# Equus caballus BCKDHB – branched chain keto acid dehydrogenase E1, beta polypeptide

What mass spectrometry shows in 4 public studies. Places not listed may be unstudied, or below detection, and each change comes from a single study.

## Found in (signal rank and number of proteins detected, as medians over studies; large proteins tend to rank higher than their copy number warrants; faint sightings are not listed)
• right atrium  no. 1500 of 3900 (2 studies, 910 to 2000)
• left atrium  no. 1300 of 3100 (3 studies, 1000 to 1800)
• left ventricle  no. 1500 of 3600 (2 studies, 1100 to 2000)
• right ventricle  no. 1800 of 4600 (1 study)
• superficial digital flexor tendon  no. 2000 of 4600 (1 study)
• common digital extensor tendon  no. 2000 of 3800 (1 study)
• deep digital flexor tendon  no. 2300 of 3900 (1 study)